**Proteome of untreated cultured mouse cells with wild-type Zng1 (1 to 266 of 3737)**

ZNG1 (formerly Cbwd1) belongs to the COG0523 family of G3E GTPases and is proposed to act as a zinc metallochaperone that delivers zinc to the methionine aminopeptidase METAP1. These cultured mouse cells carry the wild-type gene and were grown without any drug. They serve as the reference for comparisons with Zng1-mutant cells, with a zinc chelator and with a methionine aminopeptidase inhibitor.

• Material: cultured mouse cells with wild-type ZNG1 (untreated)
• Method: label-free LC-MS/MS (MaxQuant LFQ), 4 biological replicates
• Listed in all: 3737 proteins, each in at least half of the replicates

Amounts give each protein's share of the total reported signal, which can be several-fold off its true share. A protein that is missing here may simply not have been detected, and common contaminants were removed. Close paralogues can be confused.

Rank	Symbol	Protein id	Protein name	Abundance (ppm)
1	Actb	P60710	Actin, cytoplasmic 1	24000
2	Eef1a1	P10126	Elongation factor 1-alpha 1	18000
3	Gapdh	P16858	Glyceraldehyde-3-phosphate dehydrogenase	12000
4	Tubb4b/Tubb4a	P68372	Tubulin beta-4B chain	11000
5	Hsp90ab1	P11499	Heat shock protein HSP 90-beta	10000
6	Actc1/Actg2/Acta2	P68033	Actin, alpha cardiac muscle 1	9900
7	Npm1	Q61937	Nucleophosmin	9600
8	Tubb5	P99024	Tubulin beta-5 chain	8000
9	Pkm	P52480	Pyruvate kinase PKM	7900
10	Eno1	P17182	Alpha-enolase	7800
11	Ppia	P17742	Peptidyl-prolyl cis-trans isomerase A	7100
12	Hspa8	P63017	Heat shock cognate 71 kDa protein	6900
13	Ahnak	E9Q616	AHNAK nucleoprotein	6200
14	Tuba1c	P68373	Tubulin alpha-1C chain	5600
15	Eef2	P58252	Elongation factor 2	5500
16	Rpsa	P14206	Small ribosomal subunit protein uS2	5400
17	Ywhae	P62259	14-3-3 protein epsilon	5300
18	Hspb1	P14602	Heat shock protein beta-1	5200
19	Nme2	Q01768	Nucleoside diphosphate kinase B	5100
20	Rpl23	P62830	Large ribosomal subunit protein uL14	5000
21	Rpl8	P62918	Large ribosomal subunit protein uL2	4800
22	Cfl1	P18760	Cofilin-1	4400
23	H1-3	P43277	Histone H1.3	4300
24	Tpt1	P63028	Translationally-controlled tumor protein	4200
25	Anxa2	P07356	Annexin A2	4100
26	Eif4a1	P60843	Eukaryotic initiation factor 4A-I	4000
27	Tpi1	P17751	Triosephosphate isomerase	4000
28	Eef1b	O70251	Elongation factor 1-beta	4000
29	Rps27a	P62983	Ubiquitin-ribosomal protein eS31 fusion protein	4000
30	Rpl10/Rpl10l	Q6ZWV3	Large ribosomal subunit protein uL16	3900
31	Rps13	P62301	Small ribosomal subunit protein uS15	3800
32	Aldoa	P05064	Fructose-bisphosphate aldolase A	3800
33	Mdh2	P08249	Malate dehydrogenase, mitochondrial	3700
34	Hspd1	P63038	60 kDa heat shock protein, mitochondrial	3700
35	Pgk1	P09411	Phosphoglycerate kinase 1	3700
36	Pfn1	P62962	Profilin-1	3700
37	Rplp1	P47955	Large ribosomal subunit protein P1	3600
38	Eif5a	P63242	Eukaryotic translation initiation factor 5A-1	3600
39	Pgam1	Q9DBJ1	Phosphoglycerate mutase 1	3600
40	Txn	P10639	Thioredoxin	3400
41	Ywhaz	P63101	14-3-3 protein zeta/delta	3300
42	Rps5	P97461	Small ribosomal subunit protein uS7	3200
43	Hsp90aa1	P07901	Heat shock protein HSP 90-alpha	3200
44	Rpl4	Q9D8E6	Large ribosomal subunit protein uL4	3200
45	Rpl18	P35980	Large ribosomal subunit protein eL18	3200
46	Rps16	P14131	Small ribosomal subunit protein uS9	3100
47	Tuba1b	P05213	Tubulin alpha-1B chain	3000
48	Prdx1	P35700	Peroxiredoxin-1	3000
49	Ncl	P09405	Nucleolin	3000
50	Ldha	P06151	L-lactate dehydrogenase A chain	3000
51	Eef1d	P57776	Elongation factor 1-delta	2900
52	Lgals1	P16045	Galectin-1	2800
53	Rps7	P62082	Small ribosomal subunit protein eS7	2700
54	Cct3	P80318	T-complex protein 1 subunit gamma	2700
55	Rps28	P62858	Small ribosomal subunit protein eS28	2700
56	Kpnb1	P70168	Importin subunit beta-1	2600
57	Nap1l1	P28656	Nucleosome assembly protein 1-like 1	2600
58	Lrrc59	Q922Q8	Leucine-rich repeat-containing protein 59	2600
59	Rpl30	P62889	Large ribosomal subunit protein eL30	2500
60	Slc25a4	P48962	ADP/ATP translocase 1	2400
61	Hnrnpu	Q8VEK3	Heterogeneous nuclear ribonucleoprotein U	2300
62	Atp5f1b	P56480	ATP synthase F(1) complex catalytic subunit beta, mitochondrial	2300
63	Cct2	P80314	T-complex protein 1 subunit beta	2300
64	Ran	P62827	GTP-binding nuclear protein Ran	2200
65	Rpl12	P35979	Large ribosomal subunit protein uL11	2200
66	Cct5	P80316	T-complex protein 1 subunit epsilon	2200
67	Vcp	Q01853	Transitional endoplasmic reticulum ATPase	2200
68	Rpl3	P27659	Large ribosomal subunit protein uL3	2200
69	Rpl7	P14148	Large ribosomal subunit protein uL30	2200
70	Rpl5	P47962	Large ribosomal subunit protein uL18	2100
71	Rpl13	P47963	Large ribosomal subunit protein eL13	2100
72	Myh9	Q8VDD5	Myosin-9	2100
73	Rpl6	P47911	Large ribosomal subunit protein eL6	2100
74	Arhgdia	Q99PT1	Rho GDP-dissociation inhibitor 1	2100
75	Hspa9	P38647	Stress-70 protein, mitochondrial	2100
76	Rpl27	P61358	Large ribosomal subunit protein eL27	2100
77	Rps11	P62281	Small ribosomal subunit protein uS17	2000
78	Cct4	P80315	T-complex protein 1 subunit delta	2000
79	Rps17	P63276	Small ribosomal subunit protein eS17	2000
80	Rps3a	P97351	Small ribosomal subunit protein eS1	2000
81	Rps9	Q6ZWN5	Small ribosomal subunit protein uS4	2000
82	Cryab	P23927	Alpha-crystallin B chain	2000
83	Rpl7a	P12970	Large ribosomal subunit protein eL8	2000
84	Ppp2r1a	Q76MZ3	Serine/threonine-protein phosphatase 2A 65 kDa regulatory subunit A alpha isoform	2000
85	Btf3	Q64152	Transcription factor BTF3	2000
86	Rps4x	P62702	Small ribosomal subunit protein eS4	2000
87	Rplp2	P99027	Large ribosomal subunit protein P2	1900
88	Rpl24	Q8BP67	Large ribosomal subunit protein eL24	1900
89	Tkt	P40142	Transketolase	1900
90	Rps2	P25444	Small ribosomal subunit protein uS5	1900
91	Atp5f1a	Q03265	ATP synthase F(1) complex subunit alpha, mitochondrial	1900
92	Fasn	P19096	Fatty acid synthase	1900
93	Hnrnpk	P61979	Heterogeneous nuclear ribonucleoprotein K	1900
94	Rps3	P62908	Small ribosomal subunit protein uS3	1900
95	Rpl23a	P62751	Large ribosomal subunit protein uL23	1900
96	Prdx4	O08807	Peroxiredoxin-4	1900
97	Rps25	P62852	Small ribosomal subunit protein eS25	1900
98	H1-4	P43274	Histone H1.4	1800
99	Rps20	P60867	Small ribosomal subunit protein uS10	1800
100	Pdia3	P27773	Protein disulfide-isomerase A3	1800
101	Rpl27a	P14115	Large ribosomal subunit protein uL15	1800
102	Rps18	P62270	Small ribosomal subunit protein uS13	1800
103	Rpl17	Q9CPR4	Large ribosomal subunit protein uL22	1800
104	Hmgb1	P63158	High mobility group protein B1	1800
105	Krt7	Q9DCV7	Keratin, type II cytoskeletal 7	1800
106	Rpl22	P67984	Large ribosomal subunit protein eL22	1800
107	Eef1g	Q9D8N0	Elongation factor 1-gamma	1800
108	Rps14	P62264	Small ribosomal subunit protein uS11	1800
109	Rplp0	P14869	Large ribosomal subunit protein uL10	1700
110	Tagln2	Q9WVA4	Transgelin-2	1700
111	Rpl31	P62900	Large ribosomal subunit protein eL31	1700
112	Krt8	P11679	Keratin, type II cytoskeletal 8	1700
113	H2ac12/Hist1h2an/H2ac4/…	Q8CGP6	Histone H2A type 1-H	1700
114	C1qbp	O35658	Complement component 1 Q subcomponent-binding protein, mitochondrial	1700
115	Hnrnpf	Q9Z2X1	Heterogeneous nuclear ribonucleoprotein F	1700
116	Rpl10a	A0A3B2WBL1	Ribosomal protein	1600
117	Esd	Q9R0P3	S-formylglutathione hydrolase	1600
118	Rpl14	Q9CR57	Large ribosomal subunit protein eL14	1600
119	Anxa1	P10107	Annexin A1	1600
120	Ddx39b	Q9Z1N5	Spliceosome RNA helicase Ddx39b	1600
121	Rps12	P63323	Small ribosomal subunit protein eS12	1600
122	Rps8	P62242	Small ribosomal subunit protein eS8	1600
123	H1-5	P43276	Histone H1.5	1600
124	Rpl21	O09167	Large ribosomal subunit protein eL21	1600
125	Mif	P34884	Macrophage migration inhibitory factor	1600
126	Phgdh	Q61753	D-3-phosphoglycerate dehydrogenase	1600
127	Hist1h2bp/H2bc12/H2bc4/…	Q8CGP2	Histone H2B type 1-P	1600
128	Rps6	P62754	Small ribosomal subunit protein eS6	1600
129	Gsto1	O09131	Glutathione S-transferase omega-1	1600
130	Anxa5	P48036	Annexin A5	1600
131	Actn1	Q7TPR4	Alpha-actinin-1	1500
132	Cct6a	P80317	T-complex protein 1 subunit zeta	1500
133	Gstp1/Gstp2	P19157	Glutathione S-transferase P 1	1500
134	Ahcy	P50247	Adenosylhomocysteinase	1500
135	Rps24	P62849	Small ribosomal subunit protein eS24	1500
136	Ywhaq	P68254	14-3-3 protein theta	1500
137	Slc25a3	Q8VEM8	Solute carrier family 25 member 3	1500
138	Rpl35	Q6ZWV7	Large ribosomal subunit protein uL29	1500
139	Sod1	P08228	Superoxide dismutase [Cu-Zn]	1500
140	Rack1	P68040	Small ribosomal subunit protein RACK1	1500
141	Pabpc1	P29341	Polyadenylate-binding protein 1	1400
142	Msn	P26041	Moesin	1400
143	Hspe1	Q64433	10 kDa heat shock protein, mitochondrial	1400
144	Ybx1	P62960	Y-box-binding protein 1	1400
145	Rps15a	P62245	Small ribosomal subunit protein uS8	1400
146	Rps26	P62855	Small ribosomal subunit protein eS26	1400
147	Pgd	Q9DCD0	6-phosphogluconate dehydrogenase, decarboxylating	1400
148	Vdac1	Q60932	Non-selective voltage-gated ion channel VDAC1	1400
149	Hnrnpab	Q99020	Heterogeneous nuclear ribonucleoprotein A/B	1400
150	Kpna2	P52293	Importin subunit alpha-1	1400
151	Anxa3	O35639	Annexin A3	1400
152	Hspa4	Q61316	Heat shock 70 kDa protein 4	1400
153	Myl6	Q60605	Myosin light polypeptide 6	1400
154	Krt19	P19001	Keratin, type I cytoskeletal 19	1400
155	Rbm3	O89086	RNA-binding protein 3	1300
156	Rpl13a	P19253	Large ribosomal subunit protein uL13	1300
157	Rps23	P62267	Small ribosomal subunit protein uS12	1300
158	Prdx6	O08709	Peroxiredoxin-6	1300
159	Serbp1	Q9CY58	SERPINE1 mRNA-binding protein 1	1300
160	Mybbp1a	Q7TPV4	Myb-binding protein 1A	1300
161	Stip1	Q60864	Stress-induced-phosphoprotein 1	1300
162	Rps10	P63325	Small ribosomal subunit protein eS10	1300
163	P4hb	P09103	Protein disulfide-isomerase	1300
164	Akr1b1	P45376	Aldo-keto reductase family 1 member B1	1300
165	S100a11	P50543	Protein S100-A11	1200
166	Hnrnpd	Q60668	Heterogeneous nuclear ribonucleoprotein D0	1200
167	Pa2g4	P50580	Proliferation-associated protein 2G4	1200
168	Mtco2	P00405	Cytochrome c oxidase subunit 2	1200
169	Cltc	Q68FD5	Clathrin heavy chain 1	1200
170	Rpl19	P84099	Large ribosomal subunit protein eL19	1200
171	Cct8	P42932	T-complex protein 1 subunit theta	1200
172	Gdi2	Q61598	Rab GDP dissociation inhibitor beta	1200
173	Ddx5	Q61656	Probable ATP-dependent RNA helicase DDX5	1200
174	Rpl18a	P62717	Large ribosomal subunit protein eL20	1200
175	Set	Q9EQU5	Protein SET	1200
176	Lgals3	P16110	Galectin-3	1200
177	Naca	Q60817	Nascent polypeptide-associated complex subunit alpha	1200
178	Pebp1	P70296	Phosphatidylethanolamine-binding protein 1	1100
179	Hsp90b1	P08113	Endoplasmin	1100
180	Gpi	P06745	Glucose-6-phosphate isomerase	1100
181	Myl12a	Q6ZWQ9	Myosin, light chain 12A, regulatory, non-sarcomeric	1100
182	Ptbp1	P17225	Polypyrimidine tract-binding protein 1	1100
183	Rps19	Q9CZX8	Small ribosomal subunit protein eS19	1100
184	Hnrnpa2b1	O88569	Heterogeneous nuclear ribonucleoproteins A2/B1	1100
185	Calr	P14211	Calreticulin	1100
186	Rab1a	P62821	Ras-related protein Rab-1A	1100
187	Prdx2	Q61171	Peroxiredoxin-2	1100
188	Cyb5b	Q9CQX2	Cytochrome b5 type B	1100
189	Rpl26	P61255	Large ribosomal subunit protein uL24	1100
190	Hnrnpa1	P49312	Heterogeneous nuclear ribonucleoprotein A1	1100
191	G3bp1	P97855	Ras GTPase-activating protein-binding protein 1	1100
192	Canx	P35564	Calnexin	1100
193	Rpl11	Q9CXW4	Large ribosomal subunit protein uL5	1100
194	Cse1l	Q9ERK4	Exportin-2	1100
195	Uba1	Q02053	Ubiquitin-like modifier-activating enzyme 1	1100
196	Calm3/Calm2/Calm1	P0DP28	Calmodulin-3	1100
197	Ddx3x/D1Pas1	Q62167	ATP-dependent RNA helicase DDX3X	1000
198	Tubb2b	Q9CWF2	Tubulin beta-2B chain	1000
199	Tpm3	P21107	Tropomyosin alpha-3 chain	1000
200	Hspa5	P20029	Endoplasmic reticulum chaperone BiP	1000
201	Fdps	Q920E5	Farnesyl pyrophosphate synthase	1000
202	Clic1	Q9Z1Q5	Chloride intracellular channel protein 1	1000
203	Pcbp2	Q61990	Poly(rC)-binding protein 2	1000
204	Rpl36	P47964	Large ribosomal subunit protein eL36	1000
205	Rpl32	P62911	Large ribosomal subunit protein eL32	1000
206	Txnl1	Q8CDN6	Thioredoxin-like protein 1	1000
207	Slc25a5	P51881	ADP/ATP translocase 2	1000
208	Rps27	Q6ZWU9	Small ribosomal subunit protein eS27	990
209	Rpl9	P51410	Large ribosomal subunit protein uL6	990
210	Cct7	P80313	T-complex protein 1 subunit eta	980
211	Cnbp	P53996	CCHC-type zinc finger nucleic acid binding protein	980
212	Arf1	P84078	ADP-ribosylation factor 1	980
213	Rps21	Q9CQR2	Small ribosomal subunit protein eS21	970
214	Fkbp1a	P26883	Peptidyl-prolyl cis-trans isomerase FKBP1A	960
215	Ipo5	Q8BKC5	Importin-5	960
216	Flna	Q8BTM8	Filamin-A	960
217	Cs	Q9CZU6	Citrate synthase, mitochondrial	930
218	Psma5	Q9Z2U1	Proteasome subunit alpha type-5	930
219	Entpd5	Q9WUZ9	Ectonucleoside triphosphate diphosphohydrolase 5	920
220	Atic	Q9CWJ9	Bifunctional purine biosynthesis protein ATIC	920
221	Acat2	Q8CAY6	Acetyl-CoA acetyltransferase, cytosolic	920
222	Eif1	P48024	Eukaryotic translation initiation factor 1	920
223	Tcp1	P11983	T-complex protein 1 subunit alpha	920
224	Rpn2	Q9DBG6	Dolichyl-diphosphooligosaccharide--protein glycosyltransferase subunit 2	910
225	Anp32b	Q9EST5	Acidic leucine-rich nuclear phosphoprotein 32 family member B	910
226	Ptma	P26350	Prothymosin alpha	900
227	Srp72	F8VQC1	Signal recognition particle subunit SRP72	900
228	Dstn	Q9R0P5	Destrin	900
229	Eif4h	Q9WUK2	Eukaryotic translation initiation factor 4H	900
230	Ptges3	Q9R0Q7	Prostaglandin E synthase 3	890
231	Rpl15	Q9CZM2	Large ribosomal subunit protein eL15	880
232	Rpl35a	O55142	Large ribosomal subunit protein eL33	880
233	Ctnnb1	Q02248	Catenin beta-1	880
234	Anxa11	P97384	Annexin A11	860
235	Rab6a/Rab6b	P35279	Ras-related protein Rab-6A	860
236	Rpl39	P62892	Large ribosomal subunit protein eL39	860
237	Pcbp1	P60335	Poly(rC)-binding protein 1	850
238	Pdia6	Q922R8	Protein disulfide-isomerase A6	850
239	Syncrip	Q7TMK9	Heterogeneous nuclear ribonucleoprotein Q	840
240	Eif2s3x	Q9Z0N1	Eukaryotic translation initiation factor 2 subunit 3, X-linked	830
241	Plec	Q9QXS1	Plectin	830
242	Acly	Q91V92	ATP-citrate synthase	830
243	Hnrnph1	O35737	Heterogeneous nuclear ribonucleoprotein H	820
244	Ahsa1	Q8BK64	Activator of 90 kDa heat shock protein ATPase homolog 1	820
245	Hint1	P70349	Adenosine 5'-monophosphoramidase HINT1	820
246	Rpl34	Q9D1R9	Large ribosomal subunit protein eL34	820
247	Vcl	Q64727	Vinculin	820
248	Idi1	P58044	Isopentenyl-diphosphate Delta-isomerase 1	810
249	Gsr	P47791	Glutathione reductase, mitochondrial	810
250	Eif3m	Q99JX4	Eukaryotic translation initiation factor 3 subunit M	810
251	Ywhab	Q9CQV8	14-3-3 protein beta/alpha	810
252	Fau	P62862	Ubiquitin-like FUBI-ribosomal protein eS30 fusion protein	800
253	Rps15	P62843	Small ribosomal subunit protein uS19	800
254	Sfpq	Q8VIJ6	Splicing factor, proline- and glutamine-rich	790
255	Pcna	P17918	Proliferating cell nuclear antigen	790
256	Cap1	P40124	Adenylyl cyclase-associated protein 1	790
257	Psmc6	P62334	26S proteasome regulatory subunit 10B	780
258	Sfn	O70456	14-3-3 protein sigma	780
259	Alyref	O08583	THO complex subunit 4	780
260	Impdh2	P24547	Inosine-5'-monophosphate dehydrogenase 2	780
261	Psmb1	O09061	Proteasome subunit beta type-1	780
262	Phb2	O35129	Prohibitin-2	780
263	Srsf2	Q62093	Serine/arginine-rich splicing factor 2	780
264	Psmd11	Q8BG32	26S proteasome non-ATPase regulatory subunit 11	770
265	Eif3a	P23116	Eukaryotic translation initiation factor 3 subunit A	770
266	Gart	Q64737	Trifunctional purine biosynthetic protein adenosine-3	770

Cytoplasmic actin, tubulins, translation elongation factors and ribosomal proteins lead the list. Glycolytic enzymes such as Gapdh, Pkm, Eno1, Tpi1, Aldoa, Pgk1, Pgam1 and Ldha are also prominent, as expected for proliferating cells in culture.